Title: EPS15L1, Epidermal growth factor receptor pathway substrate 15 like 1 in Sus scrofa [A0A287B9W9]

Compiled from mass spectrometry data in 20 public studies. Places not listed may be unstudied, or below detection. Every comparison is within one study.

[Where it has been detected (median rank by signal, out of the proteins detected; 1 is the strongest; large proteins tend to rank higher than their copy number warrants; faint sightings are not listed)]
  cerebral cortex: #640 of 4600 (1 study)
  caudate nucleus: #710 of 5100 (1 study)
  oocytes: #560 of 1700 (1 study)
  endometrium: #1200 of 5100 (1 study)
  anterior pituitary cells: #1500 of 6400 (1 study)
  stomach fundus: #1100 of 2400 (1 study)
  granulosa cells: #1500 of 4300 (1 study)
  left atrium: #1700 of 5200 (1 study)
  right ventricle: #1800 of 5000 (1 study)
  left ventricle: #1800 of 5000 (1 study)
  pituitary gland: #2000 of 6400 (1 study)
  pancreatic ductal organoids: #2300 of 8300 (1 study)
  lung lower lobe: #1500 of 3200 (1 study)
  right atrium: #1900 of 5200 (1 study)
  kidney: #1500 of 3300 (1 study)
  lung upper lobe: #1500 of 2900 (1 study)
  lung: #1900 of 4600 (1 study)
  longissimus dorsi muscle: #2000 of 5100 (1 study)
  airway leukocytes: #1500 of 2400 (1 study)
  lung: #2000 of 4200 (2 studies, 1300 to 2600)
  stomach pylorus: #1700 of 3000 (1 study)
  peripheral blood mononuclear cells: #1800 of 2800 (1 study)
  cecum: #2100 of 3500 (1 study)
  duodenum: #2300 of 3500 (1 study)
  proximal colon: #2300 of 3500 (1 study)
  distal colon: #2200 of 3200 (1 study)
  ileum: #2300 of 3300 (1 study)
  heart left ventricle: #2500 of 3500 (1 study)
  pancreas: #3600 of 6500 (2 studies, 3200 to 3900)
  liver: #3900 of 5600 (1 study)